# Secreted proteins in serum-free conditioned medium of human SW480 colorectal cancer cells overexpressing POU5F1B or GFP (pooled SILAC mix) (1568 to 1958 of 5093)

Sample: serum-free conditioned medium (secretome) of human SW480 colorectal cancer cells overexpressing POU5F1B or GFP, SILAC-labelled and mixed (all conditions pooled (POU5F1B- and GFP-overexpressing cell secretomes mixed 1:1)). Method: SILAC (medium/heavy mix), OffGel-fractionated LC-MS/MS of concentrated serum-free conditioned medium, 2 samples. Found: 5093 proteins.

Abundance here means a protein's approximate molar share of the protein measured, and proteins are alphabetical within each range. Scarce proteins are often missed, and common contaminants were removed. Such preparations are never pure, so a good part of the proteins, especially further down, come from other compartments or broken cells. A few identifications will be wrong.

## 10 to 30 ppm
A0A2R8Y4Z1
AARS1
ACBD3
ACP5
ACP6
ADAMTSL2
ADGRG1
ADGRG6
ADIRF
AFAP1L2
AGFG1
AGO1
AIMP2
ANP32E
ANTXR1
AP1M1
APOD
ARF1
ARFGAP1
ARG1
ARHGAP1
ARHGEF18
ARHGEF40
ARMT1
ARSA
ASAH1
ASF1B
ASRGL1
ATP6V1D
B3GALT6
B3GLCT
BACC1
BAG2
BAIAP2
BAX
BTF3L4
BTG3
BTN2A1
C12orf57
C3
CA2
CALD1
CAVIN1
CBFB
CBS
CCDC137
CCDC3
CCDC50
CCDC9
CCS
CD14
CD320
CDC5L
CDH11
CDK2
CHST14
CIAO2A
CIAPIN1
CKMT2
CLDN4/CLDN9/CLDN6
CLEC11A
CLEC16A
CLINT1
CLIP1
CNP
CNPY4
COL1A2
COL9A3
COPB1
COPG1
COPS3
COPS5
CORO1A
CPNE3
CPNE8
CPSF6
CREG1
CRMP1
CRYZL1
CSDE1
CSF1
CSRP2
CSTF2
CTNNA1
CTNNBIP1
CTPS1
CUSTOS
CWC15
CWC27
DAZAP1
DCBLD1
DDX27
DDX6
DEK
DHX15
DKC1
DNTTIP2
DPP9
DPYSL3
DTYMK
DUSP23
EDAR
EGFR
EIF4A2
EMC10
EML4
ENOSF1
ENTPD6
EPHB4
ERO1A
EWSR1
EXOSC6
EXOSC8
EXOSC9
F1N455
FAM107B
FAM3A
FAM50A
FARSB
FBXO2
FMOD
FN3K
FOCAD
FURIN
FZD6
GAA
GALE
GALNT1
GAST
GCSH
GEMIN5
GGACT
GID4
GLA
GLRX5
GMPPB
GNB1
GNG12
GNG5
GOLIM4
GPALPP1
GPRC5C
GPS1
GPX3
GPX4
GRWD1
GSTZ1
GTF2F2
GTPBP1
GTPBP2
GUK1
GZMA
HEG1
HIBADH
HMGCS1
HMGN5
HNRNPM
HP1BP3
HPCAL1
HSPA2
IARS1
ICAM5
IDS
IGFBP5
IL6ST
INAFM2
INPP1
IPO7
ISM2
ITGAV
JUP
KDM2B
KDM5C
KISS1
KLK11
KPNA1
KPNA3
KPNA4
KYAT1
L1RE1
LAD1
LAMB3
LANCL2
LARP1
LCMT1
LCP1
LGALS8
LGALSL
LHPP
LLPH
LRP1
LRRC47
LSM1
LUC7L
LYAR
LYPLAL1
LZIC
LZTFL1
MAD2L1
MAMDC2
MANEAL
MAP2K1
MCM5
MEAK7
METRNL
MGAT2
MICA
MKI67
MMP14
MORF4L2
MPZL1
MRI1
MTHFD1
MTHFD2
MYO1C
NCBP1
NES
NEU1
NFU1
NIT2
NLE1
NMRAL1
NOP56
NOP58
NSUN2
NUDCD1
NUDCD2
NUDT19
NUP43
NXN
OSGEP
OTUD6B
P3H1
PABPC4
PAK2
PCID2
PDE12
PGGT1B
PGK2
PIK3IP1
PLIN3
PLRG1
PLS1
PLSCR3
PLXNB2
PMM2
PODXL2
POLR2L
POR
PPCDC
PPID
PPP1CC
PPP2R2A
PPP3CA
PPP4R2
PPT1
PRMT6
PSMD12
PSMG2
PSPC1
PTER
PTPN12
PTPRG
PTPRU
PUS1
PUS7
RAB1A
RAB1B
RAB8A
RABEP1
RABEPK
RALA
RANBP3
RBKS
RBPJ
RECQL
RHEB
RPA1
RPL18A
RPL28
RPL37A
RPL9
RPP40
RPS14
RPS15A
RPS23
RPS5
RRAS2
RRP9
RSF1
RTCA
RTCB
RTEL1
RTRAF
RWDD1
S100A12
S100A14
SCLY
SEC13
SEC14L2
SEC14L4
SEC62
SEMA4B
SEMA4C
SEMA6B
SEPTIN6
SEPTIN8
SETD7
SF1
SF3A2
SF3B4
SLC44A2
SLC6A8
SLC7A5
SMAP1
SMC1A
SNAP23
SNRNP40
SNRNP70
SNRPC
SNX2
SNX3
SOD3
SQSTM1
SRM
SRSF10
SRSF9
SSRP1
STAMBP
STAU1
STIM1
STRA6
STRN
STX3
SYNJ2BP
SZRD1
TCEAL4
TES
TGFBR1
TIAL1
TIGAR
TJP1
TJP2
TMCO1
TMEM237
TMX1
TNFRSF19
TNFRSF1A
TNPO1
TOMM70
TOP1
TOR1AIP2
TPR
TRIP10
TRIP11
TRMT112
TRMT6
TSC22D1
TTC1
TTLL12
TXNRD2
UAP1
UBA3
UBE2M
UBE2S
UBE2T
UBFD1
UBL4A
UBQLN4
UBXN7
UPP1
URM1
USP39
USP7
VAMP4
VAPB
VARS1
VAT1
VILL
VPS37B
VPS37C
VWA2
WBP4
WDR13
WDR55
XPOT
XRN2
YAP1
ZC3H8
ZDHHC5
ZNRD2